## Large (Glycosyltransferase-like protein LARGE1), Mus musculus [Q059X9]

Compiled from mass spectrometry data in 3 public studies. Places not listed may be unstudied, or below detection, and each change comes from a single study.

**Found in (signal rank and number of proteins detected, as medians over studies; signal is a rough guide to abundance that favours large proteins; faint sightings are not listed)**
  cortical astrocytes; #4500 of 6500 (1 study)
  ML-1 cells; #4800 of 7000 (1 study)

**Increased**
  mouse MH22a hepatoma cells; tirapazamine-resistant subline (kept in 5 µM tirapazamine) vs parental line: 1.5x (n=3)